## Hydroxymethylglutaryl-CoA synthase (HMGS) in Arabidopsis thaliana

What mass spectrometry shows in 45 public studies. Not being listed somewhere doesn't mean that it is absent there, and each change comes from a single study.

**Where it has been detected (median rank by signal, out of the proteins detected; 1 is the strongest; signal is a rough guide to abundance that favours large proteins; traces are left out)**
* root — rank 600 of 6600 (5 studies, 300 to 780)
* seed — rank 780 of 4400 (2 studies, 680 to 870)
* dry seed — rank 750 of 2800 (1 study)
* cell suspension culture — rank 1200 of 4800 (1 study)
* cultured cells — rank 1200 of 3500 (3 studies, 980 to 1700)
* shoot — rank 1400 of 4400 (5 studies, 970 to 2400)
* rosette — rank 1300 of 3800 (3 studies, 930 to 1400)
* seedling — rank 1500 of 4300 (17 studies, middle half 1200 to 1800)
* whole plant — rank 1700 of 4600 (5 studies, 760 to 2700)
* mature pollen — rank 1700 of 3700 (1 study)
* leaf — rank 1700 of 3200 (4 studies, 1500 to 1900)
* leaf epidermis — rank 1900 of 3700 (1 study)
* seedling (Arabidopsis thaliana with Actinacidiphila bryophytorum) — rank 1600 of 2400 (1 study)
* leaf epidermis (Arabidopsis thaliana with Fusarium graminearum) — rank 2200 of 3600 (1 study)

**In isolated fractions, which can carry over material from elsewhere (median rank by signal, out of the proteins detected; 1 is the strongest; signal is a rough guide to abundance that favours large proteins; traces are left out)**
* hypocotyl, cytosol — rank 170 of 2900 (1 study)
* seed, polysomes — rank 730 of 5300 (1 study)
* cell suspension culture, soluble fraction — rank 960 of 6000 (1 study)
* seed, monosomes — rank 1300 of 6300 (1 study)

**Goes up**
* seeds of Arabidopsis thaliana accession Cvi-0 vs seeds of Arabidopsis thaliana accession Col-0 | Cvi-0 vs Col-0, imbibed seeds, monosomal fraction | 2.5× (n=3)
* Arabidopsis thaliana Col-0 plants | nitrogen starvation vs control with nitrogen | 3.2× (n=4)
* Arabidopsis thaliana plants | nitrogen starvation vs control with nitrogen, in atg5 knockout | 2.7× (n=4)
* Arabidopsis thaliana plants | nitrogen starvation vs control with nitrogen, in atg7 knockout | 2.7× (n=4)
* Arabidopsis thaliana plants | nitrogen starvation vs control with nitrogen, in atg8 nine-gene mutant | 2.7× (n=4)

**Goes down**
* whole seedlings of Arabidopsis thaliana Col-0 grown 3 days in the dark | 96 h white light vs 0 h (etiolated) | 1.8× (n=3)